Sus scrofa DNAJC10 (DnaJ homolog subfamily C member 10) [A0A480VPL1]

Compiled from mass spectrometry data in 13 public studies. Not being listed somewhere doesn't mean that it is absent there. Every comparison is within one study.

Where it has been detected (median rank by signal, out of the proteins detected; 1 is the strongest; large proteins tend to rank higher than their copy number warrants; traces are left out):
anterior pituitary cells [rank 620 of 6400 (1 study)]
granulosa cells [rank 1000 of 3700 (2 studies, 790 to 1200)]
stomach pylorus [rank 970 of 3000 (1 study)]
cecum [rank 1300 of 3500 (1 study)]
endometrium [rank 1800 of 5100 (1 study)]
duodenum [rank 1600 of 3500 (1 study)]
artery [rank 1200 of 2100 (1 study)]
pancreatic ductal organoids [rank 2500 of 8300 (1 study)]
jejunum [rank 1600 of 3500 (1 study)]
heart left ventricle [rank 1800 of 3500 (1 study)]
ileum [rank 1800 of 3300 (1 study)]
distal colon [rank 2100 of 3200 (1 study)]
liver [rank 3000 of 5600 (1 study)]
pancreas [rank 3500 of 6500 (2 studies, 2400 to 4500)]
right atrium [rank 3300 of 5200 (1 study)]
left atrium [rank 3400 of 5200 (1 study)]
lung [rank 4200 of 6100 (1 study)]